**Bos taurus ANXA7, Annexin A7**

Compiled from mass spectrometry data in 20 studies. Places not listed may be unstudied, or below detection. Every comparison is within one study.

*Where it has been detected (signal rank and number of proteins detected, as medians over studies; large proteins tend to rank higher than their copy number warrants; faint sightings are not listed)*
  granulosa cells — no. 590 of 4100 (1 study)
  milk somatic cells — no. 370 of 1500 (1 study)
  rumen epithelium — no. 530 of 3000 (1 study)
  anterior pituitary — no. 730 of 3800 (1 study)
  kidney — no. 870 of 5200 (1 study)
  arcuate nucleus — no. 910 of 4300 (1 study)
  longissimus thoracis muscle — no. 360 of 600 (1 study)
  endometrial epithelial cells — no. 620 of 1700 (1 study)
  skeletal muscle — no. 500 of 940 (1 study)
  testis — no. 1100 of 4400 (1 study)
  corpus luteum — no. 900 of 1700 (1 study)
  cumulus cells — no. 1200 of 2100 (1 study)
  MDBK cells — no. 1600 of 3100 (1 study)
  submandibular gland — no. 1700 of 3100 (1 study)
  MDBK cells (Bos taurus with Caprine alphaherpesvirus 1) — no. 1700 of 3100 (1 study)
  myoblasts — no. 2800 of 4800 (1 study)

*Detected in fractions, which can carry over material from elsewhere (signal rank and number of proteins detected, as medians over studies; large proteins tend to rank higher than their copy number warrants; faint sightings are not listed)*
  oviduct, decellularized extracellular matrix — no. 360 of 2500 (1 study)
  uterine fluid, extracellular vesicles — no. 300 of 1600 (2 studies, 290 to 320)
  rod outer segments, membranes — no. 440 of 2900 (1 study)
  endometrium, decellularized extracellular matrix — no. 420 of 1900 (1 study)
  ovarian cortex, decellularized extracellular matrix — no. 430 of 1900 (1 study)
  ovarian medulla, decellularized extracellular matrix — no. 610 of 2200 (1 study)

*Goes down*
  heat inactivation after EV depletion vs no heat inactivation — small extracellular vesicles isolated by ultracentrifugation from foetal bovine serum — 4.4x (n=3)